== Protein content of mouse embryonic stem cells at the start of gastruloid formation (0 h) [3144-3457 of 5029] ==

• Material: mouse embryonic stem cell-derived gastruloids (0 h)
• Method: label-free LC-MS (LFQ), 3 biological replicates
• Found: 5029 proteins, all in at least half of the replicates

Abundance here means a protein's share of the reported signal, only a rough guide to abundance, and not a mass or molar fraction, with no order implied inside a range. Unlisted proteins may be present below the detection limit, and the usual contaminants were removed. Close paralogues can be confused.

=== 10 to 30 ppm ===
gene	protein name
Aars2	Alanine--tRNA ligase, mitochondrial
Abcb10	ATP-binding cassette sub-family B member 10, mitochondrial
Abcg2	Broad substrate specificity ATP-binding cassette transporter ABCG2
Acad8	Isobutyryl-CoA dehydrogenase, mitochondrial
Acap2	Arf-GAP with coiled-coil, ANK repeat and PH domain-containing protein 2
Acss1	Acetyl-coenzyme A synthetase 2-like, mitochondrial
Acyp1	Acylphosphatase-1
Adar	Double-stranded RNA-specific adenosine deaminase
Afg3l1	Mitochondrial inner membrane m-AAA protease component AFG3L1
Agtrap	Type-1 angiotensin II receptor-associated protein
Akr1b8	Aldose reductase-related protein 2
Alg2	Alpha-1,3/1,6-mannosyltransferase ALG2
Ankmy2	Ankyrin repeat and MYND domain-containing protein 2
Apoo	MICOS complex subunit Mic26
Arhgap35	Rho GTPase-activating protein 35
Arhgef7	Rho guanine nucleotide exchange factor
Ark2n	Protein ARK2N
Arln	Sarcoplasmic/endoplasmic reticulum calcium ATPase regulator ARLN
Arrb2	Beta-arrestin-2
Arvcf	Splicing regulator ARVCF
As3mt	Arsenite methyltransferase
Ascc1	Activating signal cointegrator 1 complex subunit 1
Asf1a	Histone chaperone ASF1A
Ate1	Arginyl-tRNA--protein transferase 1
Atf7ip	Activating transcription factor 7-interacting protein 1
Atm	Serine-protein kinase ATM
Atp1a3	Sodium/potassium-transporting ATPase subunit alpha-3
Atp6ap1	V-type proton ATPase subunit S1
Atp6ap2	Renin receptor
Atpaf1	ATP synthase mitochondrial F1 complex assembly factor 1
Atxn3	Ataxin-3
Bola1	BolA-like protein 1
Brcc3	Lys-63-specific deubiquitinase BRCC36
Brox	BRO1 domain-containing protein BROX
Cadm1	Cell adhesion molecule 1
Cald1	Caldesmon 1
Carmil1	F-actin-uncapping protein LRRC16A
Cbr4	3-oxoacyl-[acyl-carrier-protein] reductase
Ccdc86	Coiled-coil domain-containing protein 86
Ccdc9	Coiled-coil domain-containing protein 9
Ccna2	Cyclin-A2
Ccnt2	Cyclin-T2
Cdc20	Cell division cycle protein 20 homolog
Cdk5	Cyclin-dependent kinase 5
Cep131	Centrosomal protein of 131 kDa
Chtf18	Chromosome transmission fidelity protein 18 homolog
Cldn4	Claudin-4
Cnn2	Calponin-2
Coro7	Coronin-7
Ctsl	Procathepsin L
Ctu2	Cytoplasmic tRNA 2-thiolation protein 2
Dck	Deoxycytidine kinase
Derpc	Decreased expression in renal and prostate cancer protein
Dhx40	Probable ATP-dependent RNA helicase DHX40
Dip2b	Disco-interacting protein 2 homolog B
Dmap1	DNA methyltransferase 1-associated protein 1
Dock1	Dedicator of cytokinesis protein 1
Dock7	Dedicator of cytokinesis protein 7
Dppa2	Developmental pluripotency-associated protein 2
Dus1l	tRNA-dihydrouridine(16/17) synthase [NAD(P)(+)]-like
Dusp12	Dual specificity protein phosphatase 12
Dusp3	Dual specificity protein phosphatase 3
Ears2	Nondiscriminating glutamyl-tRNA synthetase EARS2, mitochondrial
Eef1akmt1	EEF1A lysine methyltransferase 1
Ehmt1	Histone-lysine N-methyltransferase EHMT1
Eif4ebp1	Eukaryotic translation initiation factor 4E-binding protein 1
Eif4enif1	Eukaryotic translation initiation factor 4E transporter
Eipr1	EARP and GARP complex-interacting protein 1
Elovl5	Very long chain fatty acid elongase 5
Emc2	ER membrane protein complex subunit 2
Emc7	Endoplasmic reticulum membrane protein complex subunit 7
Ethe1	Persulfide dioxygenase ETHE1, mitochondrial
Exoc3	Exocyst complex component 3
Fam98c	Family with sequence similarity 98, member C
Fastkd5	FAST kinase domain-containing protein 5, mitochondrial
Fbxl19	F-box/LRR-repeat protein 19
Fkbp15	FK506-binding protein 15
Frmd8	FERM domain-containing protein 8
Gab1	GRB2-associated-binding protein 1
Gak	Cyclin-G-associated kinase
Gale	UDP-glucose 4-epimerase
Gins3	DNA replication complex GINS protein PSF3
Gipc1	PDZ domain-containing protein GIPC1
Gja1	Gap junction alpha-1 protein
Gle1	mRNA export factor GLE1
Gls	Glutaminase kidney isoform, mitochondrial
Gns	N-acetylglucosamine-6-sulfatase
Golga3	Golgin subfamily A member 3
Golga4	Golgin subfamily A member 4
Gpatch4	G patch domain-containing protein 4
Grcc10	Protein C10
Gstm5	Glutathione S-transferase Mu 5
Gstt2	Glutathione S-transferase theta-2
Gtf2a1	Transcription initiation factor IIA subunit 1
Gtf2h4	General transcription factor IIH subunit 4
Gtf3c3	General transcription factor IIIC, polypeptide 3
Gtf3c5	General transcription factor 3C polypeptide 5
Hacd3	Very-long-chain (3R)-3-hydroxyacyl-CoA dehydratase 3
Hagh	Hydroxyacylglutathione hydrolase, mitochondrial
Haus4	HAUS augmin-like complex subunit 4
Haus5	HAUS augmin-like complex subunit 5
Haus7	HAUS augmin-like complex subunit 7
Heatr6	HEAT repeat-containing protein 6
Hmg20a	High mobility group protein 20A
Hmgn2	Non-histone chromosomal protein HMG-17
Hp1bp3	Heterochromatin protein 1-binding protein 3
Hscb	Iron-sulfur cluster co-chaperone protein HscB
Isca2	Iron-sulfur cluster assembly 2 homolog, mitochondrial
Iscu	Iron-sulfur cluster assembly enzyme ISCU
Katnb1	Katanin p80 WD40 repeat-containing subunit B1
Kdm2a	Lysine-specific demethylase 2A
Kdm5c	Lysine-specific demethylase 5C
Klhl13	Kelch-like protein 13
Kmt2b	Histone-lysine N-methyltransferase 2B
Kti12	Protein KTI12 homolog
Lamtor2	Ragulator complex protein LAMTOR2
Lamtor3	Ragulator complex protein LAMTOR3
Ldlr	Low-density lipoprotein receptor
Lemd3	Inner nuclear membrane protein Man1
Leng8	Leukocyte receptor cluster member 8 homolog
Lgalsl	Galectin-related protein
Lrrfip2	Leucine-rich repeat flightless-interacting protein 2
Lsm1	U6 snRNA-associated Sm-like protein LSm1
Lsm14b	Protein LSM14 homolog B
Luzp1	Leucine zipper protein 1
Lzic	Protein LZIC
Magt1	Dolichyl-diphosphooligosaccharide--protein glycosyltransferase subunit MAGT1
Map2k2	Dual specificity mitogen-activated protein kinase kinase 2
Map3k4	Mitogen-activated protein kinase kinase kinase 4
Map7d2	MAP7 domain-containing protein 2
Mapk7	Mitogen-activated protein kinase 7
Mavs	Mitochondrial antiviral-signaling protein
Max	Protein max
Maz	Myc-associated zinc finger protein
Mcts1	Malignant T-cell-amplified sequence 1
Mdp1	Magnesium-dependent phosphatase 1
Med20	Mediator of RNA polymerase II transcription subunit 20
Med25	Mediator of RNA polymerase II transcription subunit 25
Mettl1	tRNA (guanine-N(7)-)-methyltransferase
Mogs	Mannosyl-oligosaccharide glucosidase
Mphosph6	M-phase phosphoprotein 6
Mpp1	55 kDa erythrocyte membrane protein
Mreg	Melanoregulin
Mrpl20	Large ribosomal subunit protein bL20m
Mrpl24	Large ribosomal subunit protein uL24m
Mrpl49	Large ribosomal subunit protein mL49
Mrpl53	Large ribosomal subunit protein mL53
Mrpl58	Large ribosomal subunit protein mL62
Mrps17	Small ribosomal subunit protein uS17m
Mrps18b	Small ribosomal subunit protein mS40
Mrps28	Small ribosomal subunit protein bS1m
Mrrf	Ribosome-recycling factor, mitochondrial
Mtarc2	Mitochondrial amidoxime reducing component 2
Mtcl1	Microtubule cross-linking factor 1
Mtmr3	Phosphatidylinositol-3,5-bisphosphate 3-phosphatase MTMR3
Mtnd4	NADH-ubiquinone oxidoreductase chain 4
N4bp1	NEDD4-binding protein 1
Naa11	N-alpha-acetyltransferase 11
Nbn	Nibrin
Ncor1	Nuclear receptor corepressor 1
Ndrg2	Protein NDRG2
Ndufb11	NADH dehydrogenase [ubiquinone] 1 beta subcomplex subunit 11, mitochondrial
Ndufb3	NADH dehydrogenase [ubiquinone] 1 beta subcomplex subunit 3
Ndufb5	NADH dehydrogenase [ubiquinone] 1 beta subcomplex subunit 5, mitochondrial
Ndufs7	NADH dehydrogenase [ubiquinone] iron-sulfur protein 7, mitochondrial
Necap1	Adaptin ear-binding coat-associated protein 1
Nelfe	Negative elongation factor E
Nipsnap3b	Protein NipSnap homolog 3B
Nme4	Nucleoside diphosphate kinase, mitochondrial
Nsmce2	E3 SUMO-protein ligase NSE2
Nsrp1	Nuclear speckle splicing regulatory protein 1
Ntan1	Protein N-terminal asparagine amidohydrolase
Nubp1	Cytosolic Fe-S cluster assembly factor NUBP1
Nudt3	Diphosphoinositol polyphosphate phosphohydrolase 1
Nxt1	NTF2-related export protein 1
Oas1a	2'-5'-oligoadenylate synthase 1A
Osbp	Oxysterol-binding protein 1
Osbpl11	Oxysterol-binding protein-related protein 11
Osbpl1a	Oxysterol-binding protein-related protein 1
P4ha2	Prolyl 4-hydroxylase subunit alpha-2
Pacs1	Phosphofurin acidic cluster sorting protein 1
Palm3	Paralemmin-3
Pam16	Mitochondrial import inner membrane translocase subunit TIM16
Parl	Presenilin-associated rhomboid-like protein, mitochondrial
Parvb	Beta-parvin
Pcca	Propionyl-CoA carboxylase alpha chain, mitochondrial
Pccb	Propionyl-CoA carboxylase beta chain, mitochondrial
Pcf11	Pre-mRNA cleavage complex 2 protein Pcf11
Pcgf2	Polycomb group RING finger protein 2
Pcyox1l	Prenylcysteine oxidase 1-like
Pcyt1a	Choline-phosphate cytidylyltransferase A
Pelo	Protein pelota homolog
Phaf1	Phagosome assembly factor 1
Phf3	PHD finger protein 3
Phpt1	14 kDa phosphohistidine phosphatase
Pias2	E3 SUMO-protein ligase PIAS2
Pias4	E3 SUMO-protein ligase PIAS4
Pik3c3	Phosphatidylinositol 3-kinase catalytic subunit type 3
Pip4k2c	Phosphatidylinositol 5-phosphate 4-kinase type-2 gamma
Pla2g15	Lysosomal phospholipase A and acyltransferase
Plbd2	Putative phospholipase B-like 2
Pmf1	Polyamine-modulated factor 1
Pnpla6	Patatin-like phospholipase domain-containing protein 6
Pole3	DNA polymerase epsilon subunit 3
Polr3c	DNA-directed RNA polymerase III subunit RPC3
Ppip5k2	Inositol hexakisphosphate and diphosphoinositol-pentakisphosphate kinase 2
Ppp2r5a	Serine/threonine-protein phosphatase 2A 56 kDa regulatory subunit alpha isoform
Ppp2r5e	Serine/threonine-protein phosphatase 2A 56 kDa regulatory subunit epsilon isoform
Prkrip1	PRKR-interacting protein 1
Prodh	Proline dehydrogenase 1, mitochondrial
Prpf39	Pre-mRNA-processing factor 39
Psmf1	Proteasome inhibitor PI31 subunit
Ptbp2	Polypyrimidine tract-binding protein 2
Purb	Transcriptional regulator protein Pur-beta
Qser1	Glutamine and serine-rich protein 1
Rab23	Ras-related protein Rab-23
Rabep1	Rab GTPase-binding effector protein 1
Rala	Ras-related protein Ral-A
Ranbp9	Ran-binding protein 9
Rap2c	Ras-related protein Rap-2c
Rasa1	Ras GTPase-activating protein 1
Rbm38/Rbm24	RNA-binding protein 38
Rbm4	RNA-binding protein 4
Rcn3	Reticulocalbin-3
Renbp	N-acylglucosamine 2-epimerase
Rhpn2	Rhophilin-2
Riok1	Serine/threonine-protein kinase RIO1
Riok2	Serine/threonine-protein kinase RIO2
Riox1	Ribosomal oxygenase 1
Rnaseh2c	Ribonuclease H2 subunit C
Rnf113a2	Ring finger protein 113A2
Rnf20	E3 ubiquitin-protein ligase BRE1A
Rnf40	E3 ubiquitin-protein ligase BRE1B
Rpp14	Ribonuclease P protein subunit p14
Rprd2	Regulation of nuclear pre-mRNA domain-containing protein 2
Rps19bp1	Active regulator of SIRT1
Rragb	Ras-related GTP-binding protein B
Rrn3	RNA polymerase I-specific transcription initiation factor RRN3
Rwdd4	RWD domain-containing protein 4
Sap30	Histone deacetylase complex subunit SAP30
Scd2/Scd3	Stearoyl-CoA desaturase 2
Sec24d	SEC24 homolog D, COPII coat complex component
Selenoi	Ethanolaminephosphotransferase 1
Septin6	Septin-6
Serpinb1a	Leukocyte elastase inhibitor A
Setdb1	Histone-lysine N-methyltransferase SETDB1
Sfswap	Splicing factor, suppressor of white-apricot homolog
Shc1	SHC-transforming protein 1
Shq1	Protein SHQ1 homolog
Sigmar1	Sigma non-opioid intracellular receptor 1
Slc25a15	Mitochondrial ornithine transporter 1
Slc25a17	Peroxisomal membrane protein PMP34
Slc7a1	High affinity cationic amino acid transporter 1
Slu7	Pre-mRNA-splicing factor SLU7
Smg1	Serine/threonine-protein kinase SMG1
Smg6	Telomerase-binding protein EST1A
Smg7	Nonsense-mediated mRNA decay factor SMG7
Smyd3	Histone-lysine N-methyltransferase SMYD3
Snap47	Synaptosomal-associated protein 47
Sntb2	Beta-2-syntrophin
Sp1	Transcription factor Sp1
Spcs1	Signal peptidase complex subunit 1
Spdl1	Protein Spindly
Spg7	Mitochondrial inner membrane m-AAA protease component paraplegin
Sptlc1	Serine palmitoyltransferase 1
Sra1	Steroid receptor RNA activator 1
Srfbp1	Serum response factor-binding protein 1
Srpk2	SRSF protein kinase 2
Srsf4	Serine/arginine-rich splicing factor 4
Stam2	Signal transducing adapter molecule 2
Stat1	Signal transducer and activator of transcription 1
Stk3	Serine/threonine-protein kinase 3
Sumo3	Small ubiquitin-related modifier 3
Tamm41	Phosphatidate cytidylyltransferase, mitochondrial
Tbce	Tubulin-specific chaperone E
Tex30	Testis-expressed protein 30
Timm17b	Mitochondrial import inner membrane translocase subunit Tim17-B
Timm9	Mitochondrial import inner membrane translocase subunit Tim9
Tlk2	Serine/threonine-protein kinase tousled-like 2
Tmem87a	Transmembrane protein 87A
Tpp1	Tripeptidyl-peptidase 1
Tram1	Translocating chain-associated membrane protein 1
Trappc11	Trafficking protein particle complex subunit 11
Trappc4	Trafficking protein particle complex subunit 4
Trub1	Pseudouridylate synthase TRUB1
Tubgcp4	Gamma-tubulin complex component 4
Tulp3	Tubby-related protein 3
Uap1	UDP-N-acetylhexosamine pyrophosphorylase
Ufm1	Ubiquitin-fold modifier 1
Uqcrh	Cytochrome b-c1 complex subunit 6, mitochondrial
Vcpip1	Deubiquitinating protein VCPIP1
Vps13c	Intermembrane lipid transfer protein VPS13C
Vps16	Vacuolar protein sorting-associated protein 16 homolog
Vps28	Vacuolar protein sorting-associated protein 28 homolog
Vps45	Vacuolar protein sorting-associated protein 45
Vps50	Syndetin
Vps51	Vacuolar protein sorting-associated protein 51 homolog
Vps53	Vacuolar protein sorting-associated protein 53 homolog
Vti1b	Vesicle transport through interaction with t-SNAREs homolog 1B
Wdr45b	WD repeat domain phosphoinositide-interacting protein 3
Wdr48	WD repeat-containing protein 48
Wipi2	WD repeat domain phosphoinositide-interacting protein 2
Yeats4	YEATS domain-containing protein 4
Yipf5	Protein YIPF5
Zc3h7b	Zinc finger CCCH type containing 7B
Zdbf2	DBF4-type zinc finger-containing protein 2 homolog
Zmat2	Zinc finger matrin-type protein 2
Zmym1	Zinc finger, MYM domain containing 1
Znf219	Zinc finger protein 219
Znf280c	Zinc finger protein 280C
Znf330	Zinc finger protein 330
Znf428	Zinc finger protein 428
Znf568	Zinc finger protein 568
Zyx	Zyxin